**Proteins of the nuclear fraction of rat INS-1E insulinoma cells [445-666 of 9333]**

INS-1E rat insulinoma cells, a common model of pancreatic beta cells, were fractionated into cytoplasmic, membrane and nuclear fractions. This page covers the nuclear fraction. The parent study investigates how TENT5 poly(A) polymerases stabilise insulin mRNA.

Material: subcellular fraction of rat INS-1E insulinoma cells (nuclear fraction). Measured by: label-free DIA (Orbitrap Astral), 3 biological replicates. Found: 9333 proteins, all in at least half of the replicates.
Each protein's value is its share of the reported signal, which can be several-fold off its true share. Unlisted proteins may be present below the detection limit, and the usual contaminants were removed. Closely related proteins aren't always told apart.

  Rab2b, RAB2B, member RAS oncogene family [A0A8I6G3N4] [400 ppm]
  Slc25a12, Solute carrier family 25 member 12 [A0A8W1B2M1] [400 ppm]
  Ddx50, RNA helicase [D3ZG48] [400 ppm]
  Calr, Calreticulin [P18418] [400 ppm]
  Hira, Protein HIRA [M0R4R2] [400 ppm]
  Smpd4, Sphingomyelin phosphodiesterase 4 [F1MAK9] [400 ppm]
  Ndufb11, NADH dehydrogenase [ubiquinone] 1 beta subcomplex subunit 11, mitochondrial [D4A7L4] [400 ppm]
  Luc7l3, Luc7-like protein [A0A8I6AUY1] [400 ppm]
  Nol8, Nucleolar protein 8 [M0RDX9] [400 ppm]
  Pusl1, tRNA pseudouridine synthase [A0A8I6A202] [400 ppm]
  Cherp, Calcium homeostasis endoplasmic reticulum protein [A0A8I6A953] [400 ppm]
  Fat1, FAT atypical cadherin 1 [A0A0G2K5L1] [400 ppm]
  Nup54, Nuclear pore complex protein Nup54 [P70582] [400 ppm]
  Rap1b, Ras-related protein Rap-1b [Q62636] [400 ppm]
  Arl6ip4, ADP-ribosylation factor-like protein 6-interacting protein 4 [Q4V8I5] [390 ppm]
  Nsun4, 5-cytosine rRNA methyltransferase NSUN4 [D4A099] [390 ppm]
  Gnaz, Guanine nucleotide-binding protein G(z) subunit alpha [P19627] [390 ppm]
  Srrm1, Serine and arginine repetitive matrix 1 [F7FND9] [390 ppm]
  Scaf1, Splicing factor, arginine/serine-rich 19 [Q63624] [390 ppm]
  Ints1, Integrator complex subunit 1 [F1M8D7] [390 ppm]
  Ppp1r9b, Neurabin-2 [O35274] [390 ppm]
  Pdlim7, PDZ and LIM domain protein 7 [Q9Z1Z9] [390 ppm]
  Snrpa, U1 small nuclear ribonucleoprotein A [Q5U214] [390 ppm]
  Nup188, Nucleoporin NUP188 [F1LRC6] [390 ppm]
  Acin1, Apoptotic chromatin condensation inducer in the nucleus [E9PST5] [390 ppm]
  Hsp90ab1, Heat shock protein HSP 90-beta [P34058] [390 ppm]
  Tubb2a, Tubulin beta-2A chain [P85108] [390 ppm]
  Rbm10, RNA binding motif protein 10 [A0A8I6A0D6] [380 ppm]
  Adar, Double-stranded RNA-specific adenosine deaminase [A0A8I6AEC1] [380 ppm]
  Cox7a2, Cytochrome c oxidase subunit 7A2, mitochondrial [P35171] [380 ppm]
  Rbm17, Splicing factor 45 [Q6AY02] [380 ppm]
  Xpo1, Exportin-1 [Q80U96] [380 ppm]
  Magoh, Protein mago nashi homolog [Q27W02] [380 ppm]
  Atad2b, ATPase family, AAA domain containing 2B [A0A096MJU1] [380 ppm]
  Nup62, Nuclear pore glycoprotein p62 [P17955] [380 ppm]
  Ctsa, Carboxypeptidase [A0A8I6ARV9] [380 ppm]
  Rpl36a, Large ribosomal subunit protein eL42 [P83883] [380 ppm]
  Ganab, Glucosidase II alpha subunit [D3ZAN3] [380 ppm]
  Arglu1, Arginine and glutamate-rich protein 1 [Q5BJT0] [380 ppm]
  Cirbp, Cold-inducible RNA-binding protein [P60825] [370 ppm]
  Mt-nd4, NADH-ubiquinone oxidoreductase chain 4 [P05508] [370 ppm]
  Prpf4, U4/U6 small nuclear ribonucleoprotein Prp4 [D4A7J8] [370 ppm]
  Raly, RALY heterogeneous nuclear ribonucleoprotein [A0A0G2K974] [370 ppm]
  Ybx2, Y box binding protein 2 [D4A3P0] [370 ppm]
  Sarnp, SAP domain-containing ribonucleoprotein [Q498U4] [370 ppm]
  Ostc, Oligosaccharyltransferase complex subunit OSTC [B0K025] [370 ppm]
  Sf3b3, Splicing factor 3B subunit 3 [E9PT66] [360 ppm]
  Camk2b, calcium/calmodulin-dependent protein kinase [F1LUE2] [360 ppm]
  Lsm8, U6 snRNA-associated Sm-like protein LSm8 [A6IE42] [360 ppm]
  Nop16, Nucleolar protein 16 [Q1RP77] [360 ppm]
  Ndufa12, NADH dehydrogenase [ubiquinone] 1 alpha subcomplex subunit 12 [F1LXA0] [350 ppm]
  Dync1h1, Cytoplasmic dynein 1 heavy chain 1 [M0R9X8] [350 ppm]
  Mtx2, Metaxin-2 [A0A8I5ZLV1] [350 ppm]
  Mafa, Transcription factor MafA [D3ZNT6] [350 ppm]
  Snrnp40, U5 small nuclear ribonucleoprotein 40 kDa protein [D4A944] [350 ppm]
  Mcm5, DNA replication licensing factor MCM5 [A0ABK0LW71] [350 ppm]
  Mal2, Mal, T-cell differentiation protein 2 [A0ABK0LCG0] [350 ppm]
  Eif4a2, Eukaryotic initiation factor 4A-II [Q5RKI1] [350 ppm]
  Ndufa5, NADH dehydrogenase [ubiquinone] 1 alpha subcomplex subunit 5 [Q63362] [350 ppm]
  Tmem209, Transmembrane protein 209 [Q68FR5] [350 ppm]
  H2ac18, Histone H2A type 2-A [P0CC09] [350 ppm]
  Rpl37a, Large ribosomal subunit protein eL43 [P61515] [350 ppm]
  Map1b, Microtubule-associated protein 1B [P15205] [340 ppm]
  Rbm8a, RNA-binding protein 8A [Q27W01] [340 ppm]
  Arpc2, Actin-related protein 2/3 complex subunit 2 [P85970] [340 ppm]
  Rps27l3, Ribosomal protein S27 like 3 [M0RA26] [340 ppm]
  Rbm6, RNA binding motif protein 6 [A0A8I6A326] [340 ppm]
  Micos13, MICOS complex subunit MIC13 [M0R719] [340 ppm]
  Cttn, Src substrate cortactin [D3ZGE6] [340 ppm]
  Ncoa5, Nuclear receptor coactivator 5 [D3ZEI6] [340 ppm]
  Ap2a2, AP-2 complex subunit alpha-2 [P18484] [340 ppm]
  Zfp638, Zinc finger protein 638 [A0ABK0LYF2] [340 ppm]
  Kpna4, Karyopherin subunit alpha 4 [F7FQB8] [340 ppm]
  Hist1h2bq, Histone H2B [A0A8I6GIR1] [340 ppm]
  Cpsf7, Cleavage and polyadenylation specificity factor subunit 7 [Q5XI29] [340 ppm]
  Trap1, Heat shock protein 75 kDa, mitochondrial [Q5XHZ0] [340 ppm]
  Capza2, F-actin-capping protein subunit alpha-2 [Q3T1K5] [340 ppm]
  Dhx8, ATP-dependent RNA helicase DHX8 [A0A0G2K283] [340 ppm]
  Prpf40a, Pre-mRNA processing factor 40 homolog A [A0A8I5ZVY5] [340 ppm]
  Ybx1, Y-box-binding protein 1 [P62961] [330 ppm]
  Smarcb1, SWI/SNF-related matrix-associated actin-dependent regulator of chromatin subfamily B member 1 [A0A8J8YH81] [330 ppm]
  C1qbp, Complement component 1 Q subcomponent-binding protein, mitochondrial [A0A8L2QIZ5] [330 ppm]
  Canx, Calnexin [P35565] [330 ppm]
  Ranbp6, Ran-binding protein 6 [D4A634] [330 ppm]
  Ndufb8, NADH dehydrogenase [ubiquinone] 1 beta subcomplex subunit 8, mitochondrial [B2RYS8] [330 ppm]
  Prkacb, cAMP-dependent protein kinase catalytic subunit beta [P68182] [330 ppm]
  Rbm25, RNA-binding protein 25 [A0A8I6GMR5] [330 ppm]
  Ndufb3, NADH dehydrogenase [ubiquinone] 1 beta subcomplex subunit 3 [A0A8I5Y9A4] [330 ppm]
  Lima1, LIM domain and actin-binding protein 1 [F1LR10] [320 ppm]
  Plod3, Multifunctional procollagen lysine hydroxylase and glycosyltransferase LH3 [Q5U367] [320 ppm]
  Atp6v1e1, ATPase H+ transporting V1 subunit E1 [G3V7L8] [320 ppm]
  Serbp1, SERPINE1 mRNA-binding protein 1 [Q6AXS5] [320 ppm]
  Rprd1b, Regulation of nuclear pre-mRNA domain-containing protein [B5DEK0] [320 ppm]
  Pura, Purine rich element binding protein A [A0A8I5YBE8] [320 ppm]
  Lrrc59, Leucine-rich repeat-containing protein 59 [Q5RJR8] [320 ppm]
  Gba1, Glucosylceramidase [M0R3L8] [320 ppm]
  Ndufs6, NADH dehydrogenase [ubiquinone] iron-sulfur protein 6, mitochondrial [D3ZCZ9] [320 ppm]
  Hadha, Trifunctional enzyme subunit alpha, mitochondrial [Q64428] [320 ppm]
  Ddx42, ATP-dependent RNA helicase DDX42 [A0A8I5ZLP6] [320 ppm]
  Hdgfl2, Hepatoma-derived growth factor-related protein 2 [Q925G1] [320 ppm]
  Myo1d, Unconventional myosin-Id [Q63357] [320 ppm]
  Ppp1r9a, Protein phosphatase 1, regulatory subunit 9A [A0ABK0LBG5] [320 ppm]
  Cox5a, Cytochrome c oxidase subunit 5A, mitochondrial [P11240] [310 ppm]
  Srsf11, Serine and arginine rich splicing factor 11 [A0A0G2QC38] [310 ppm]
  Mgst3, Microsomal glutathione S-transferase 3 [D4ADS4] [310 ppm]
  Zgpat, Zinc finger CCCH-type with G patch domain-containing protein [Q5PPF5] [310 ppm]
  Zfp800, Zinc finger protein 800 [A0A0G2JY61] [310 ppm]
  Actr2, Actin-related protein 2 [Q5M7U6] [310 ppm]
  Akap8, A-kinase anchor protein 8 [Q63014] [310 ppm]
  Gls, Glutaminase kidney isoform, mitochondrial [P13264] [310 ppm]
  Rplp2, Large ribosomal subunit protein P2 [P02401] [310 ppm]
  Cntfr, Ciliary neurotrophic factor receptor subunit alpha [A0A8I5Y668] [310 ppm]
  Htra2, Serine protease HTRA2, mitochondrial [B0BNB9] [310 ppm]
  Rpl36l5, 60S ribosomal protein L36 [F1M706] [310 ppm]
  Slc3a2, Amino acid transporter heavy chain SLC3A2 [Q794F9] [310 ppm]
  G3bp1, Ras GTPase-activating protein-binding protein 1 [D3ZYS7] [310 ppm]
  Zfp111, Zinc finger protein 111 [G3V9G6] [310 ppm]
  Ddost, Dolichyl-diphosphooligosaccharide--protein glycosyltransferase 48 kDa subunit [Q641Y0] [300 ppm]
  Snrpa1, Small nuclear ribonucleoprotein polypeptide A' [D3ZZR5] [300 ppm]
  Actl6a, Actin-like protein 6A [A0ABK0LA29] [300 ppm]
  Zfp326, DBIRD complex subunit ZNF326 [A0A096MKE5] [300 ppm]
  Lman2, Lectin, mannose-binding 2 [F7FPK8] [300 ppm]
  Smarca5, SWI/SNF related, matrix associated, actin dependent regulator of chromatin, subfamily a, member 5 [A0A8I5ZQQ5] [300 ppm]
  Ctr9, RNA polymerase-associated protein CTR9 homolog [G3V897] [300 ppm]
  Prkar2b, cAMP-dependent protein kinase type II-beta regulatory subunit [P12369] [300 ppm]
  Hnrnpll, Heterogeneous nuclear ribonucleoprotein L-like [A0ABK0M262] [300 ppm]
  Dynll2, Dynein light chain 2, cytoplasmic [Q78P75] [300 ppm]
  Phldb2, Pleckstrin homology-like domain, family B, member 2 [A0A1W2Q6E5] [300 ppm]
  Zcchc9, Zinc finger CCHC-type containing 9 [A0A0G2K555] [300 ppm]
  Cpn1, Carboxypeptidase N catalytic chain [Q9EQV8] [290 ppm]
  Krt18, Keratin, type I cytoskeletal 18 [Q5BJY9] [290 ppm]
  Lman1, Lectin, mannose-binding, 1 [A0A0G2JXC1] [290 ppm]
  Dhx9, ATP-dependent RNA helicase A [A0A8I6ABZ7] [290 ppm]
  ENSRNOG00000069417, Importin subunit alpha [A0A8I5ZR40] [290 ppm]
  Syne1, Spectrin repeat containing nuclear envelope protein 1 [A0ABK0LEP2] [290 ppm]
  Mcm6, DNA replication licensing factor MCM6 [A9CMB8] [290 ppm]
  Rsrc2, Arginine/serine-rich coiled-coil protein 2 [Q5PQR4] [290 ppm]
  Tex10, Testis expressed 10 [D4A401] [290 ppm]
  Safb, Scaffold attachment factor B [A0A0G2JZI0] [290 ppm]
  Fam20c, FAM20C [B1WBN7] [290 ppm]
  Mta1, Metastasis associated 1 [A0A8I5XZU2] [290 ppm]
  Snrnp27, U4/U6.U5 small nuclear ribonucleoprotein 27 kDa protein [D3ZR17] [290 ppm]
  Mtch1, Mitochondrial carrier homolog 1 [A0A1W2Q6G8] [290 ppm]
  Cep290, Centrosomal protein 290 [A0A0G2K929] [290 ppm]
  Maob, Amine oxidase [flavin-containing] B [P19643] [290 ppm]
  Mtx1, Metaxin-1 [A0A0G2JU49] [280 ppm]
  Uqcrh, Cytochrome b-c1 complex subunit 6, mitochondrial [Q5M9I5] [280 ppm]
  Chchd6, MICOS complex subunit Mic25 [D4A7N1] [280 ppm]
  Mad1l1, Mitotic arrest deficient 1 like 1 [A0A8I6A596] [280 ppm]
  Calm1/Calm2/Calm3, Calmodulin-1 [P0DP29] [280 ppm]
  Rprd1a, Regulation of nuclear pre-mRNA domain-containing protein 1A [D4AAU4] [280 ppm]
  Taf3, ATP synthase F(1) complex subunit gamma, mitochondrial [F7F0G4] [280 ppm]
  Syncrip, Heterogeneous nuclear ribonucleoprotein Q [A0A0G2K9J1] [280 ppm]
  Tmem11, Transmembrane protein 11, mitochondrial [B0BN86] [280 ppm]
  Ndc1, Nucleoporin NDC1 [A0A140TAA8] [280 ppm]
  Noc3l, Nucleolar complex protein 3 homolog [A0A8I6AC09] [280 ppm]
  Mcm4, DNA replication licensing factor MCM4 [G3V681] [280 ppm]
  Ndufb9, NADH dehydrogenase [ubiquinone] 1 beta subcomplex subunit 9 [B2RYW3] [280 ppm]
  Cisd1, CDGSH iron-sulfur domain-containing protein 1 [B0K020] [280 ppm]
  Dstn, Destrin [Q7M0E3] [280 ppm]
  Ssr4, Translocon-associated protein subunit delta [Q07984] [280 ppm]
  Numa1, Nuclear mitotic apparatus protein 1 [F1LW91] [280 ppm]
  Nipbl, Nipped-B protein [A0A0G2K0J4] [280 ppm]
  Ociad2, OCIA domain containing 2 [A0ABK0L9E1] [270 ppm]
  Pabpn1, Polyadenylate-binding protein 2 [G3V7Z8] [270 ppm]
  Lemd2, LEM domain nuclear envelope protein 2 [A0ABK0LKT7] [270 ppm]
  Gdap1, Ganglioside-induced differentiation-associated protein 1 [D4A5X7] [270 ppm]
  Sugp2, SURP and G patch domain containing 2 [D3ZJH2] [270 ppm]
  Ndufv3, NADH:ubiquinone oxidoreductase subunit V3 [A0A8I6AEG4] [270 ppm]
  Flii, FLII, actin remodeling protein [F7F0E5] [270 ppm]
  Trim33, Tripartite motif-containing 33 [A0ABK0M0K4] [270 ppm]
  Rpn2, Dolichyl-diphosphooligosaccharide--protein glycosyltransferase subunit 2 [P25235] [270 ppm]
  Sf1, Splicing factor 1 [A0A8I5ZQ56] [270 ppm]
  Shroom2, Shroom family member 2 [A0ABK0LPP2] [270 ppm]
  Ctnnbl1, Beta-catenin-like protein 1 [Q4V8K2] [270 ppm]
  Kdm3b, Lysine-specific demethylase [A0A8I5ZXX2] [270 ppm]
  Rbm4b, RNA-binding protein 4B [Q64LC9] [270 ppm]
  Prmt1, type I protein arginine methyltransferase [A0A8I5Y864] [270 ppm]
  Gapdh-ps1, Glyceraldehyde-3-phosphate dehydrogenase, pseudogene 1 [A0A8I6AAX6] [270 ppm]
  Nefh, Neurofilament heavy chain [A0A8I6APA7] [270 ppm]
  Cdh1, Cadherin-1 [Q9R0T4] [260 ppm]
  Prpf3, U4/U6 small nuclear ribonucleoprotein Prp3 [A0A8I6GK69] [260 ppm]
  Fbxo41, F-box protein 41 [A0A0G2K9A9] [260 ppm]
  Phf3, PHD finger protein 3 [D3ZKI5] [260 ppm]
  Dnajc11, DnaJ homolog subfamily C member 11 [A6IUF7] [260 ppm]
  Sympk, Symplekin scaffold protein [A0A0G2K1E5] [260 ppm]
  Uqcrq, Cytochrome b-c1 complex subunit 8 [Q7TQ16] [260 ppm]
  Hadhb, Trifunctional enzyme subunit beta, mitochondrial [Q60587] [260 ppm]
  LOC134484029, PWWP domain containing 4 [A0A8I5ZV76] [260 ppm]
  Rab11b, Ras-related protein Rab-11B [O35509] [260 ppm]
  Hadh, Hydroxyacyl-coenzyme A dehydrogenase, mitochondrial [Q9WVK7] [260 ppm]
  Timm50, Mitochondrial import inner membrane translocase subunit TIM50 [A0A8I6ACU9] [260 ppm]
  Cpsf1, Cleavage and polyadenylation specific factor 1 [A0A0G2JYV2] [260 ppm]
  Aco2, Aconitate hydratase, mitochondrial [Q9ER34] [260 ppm]
  Pdpr, Pyruvate dehydrogenase phosphatase regulatory subunit, mitochondrial [D3ZXA6] [260 ppm]
  Cpsf3, Cleavage and polyadenylation specificity factor subunit 3 [A0A8I6AQC0] [260 ppm]
  Tmed10, Transmembrane emp24 domain-containing protein 10 [Q63584] [260 ppm]
  Hnrnpdl, Heterogeneous nuclear ribonucleoprotein D-like [A0A0G2KAZ7] [260 ppm]
  Noc2l, NOC2-like nucleolar associated transcriptional repressor [E9PTF3] [260 ppm]
  Smc1a, Structural maintenance of chromosomes protein [F1LSS1] [260 ppm]
  Prp4k, Serine/threonine-protein kinase PRP4 homolog [Q5RKH1] [260 ppm]
  LOC120095536, Protein FAM246A-like [A0A8I6AW96] [260 ppm]
  Poldip3, DNA polymerase delta interacting protein 3 [A0A0G2JXM5] [250 ppm]
  Cd47, Leukocyte surface antigen CD47 [P97829] [250 ppm]
  Krt8, Keratin, type II cytoskeletal 8 [Q10758] [250 ppm]
  Macf1, Microtubule-actin crosslinking factor 1 [M9MMM9] [250 ppm]
  Sec22b, Vesicle-trafficking protein SEC22b [Q4KM74] [250 ppm]
  Tomm22, Mitochondrial import receptor subunit TOM22 homolog [Q75Q41] [250 ppm]
  Zcchc17, Zinc finger CCHC-type containing 17 [A0A8I5ZJN0] [250 ppm]
  Ppp1cb, Serine/threonine-protein phosphatase PP1-beta catalytic subunit [P62142] [250 ppm]
  Caprin1, Caprin-1 [Q5M9G3] [250 ppm]
  Slc25a20, Mitochondrial carnitine/acylcarnitine carrier protein [P97521] [250 ppm]
  Pgam5, Serine/threonine-protein phosphatase PGAM5, mitochondrial [G3V9N1] [250 ppm]
  Afdn, Afadin, adherens junction formation factor [F1LT10] [250 ppm]
  Usp39, Ubiquitin carboxyl-terminal hydrolase 39 [B2GV41] [250 ppm]
  Ddx51, ATP-dependent RNA helicase [A0A0G2K4S4] [250 ppm]
  Cox6a1, Cytochrome c oxidase subunit 6A1, mitochondrial [P10818] [250 ppm]
  Cdk1, Cyclin-dependent kinase 1 [P39951] [240 ppm]
  Ints4, Integrator complex subunit 4 [A0ABK0M8R3] [240 ppm]
  Mtcl3, MTCL family member 3 [A0ABK0L8H3] [240 ppm]
  Atp2a2, Sarcoplasmic/endoplasmic reticulum calcium ATPase 2 [P11507] [240 ppm]
  Pax6, Paired box protein Pax-6 [P63016] [240 ppm]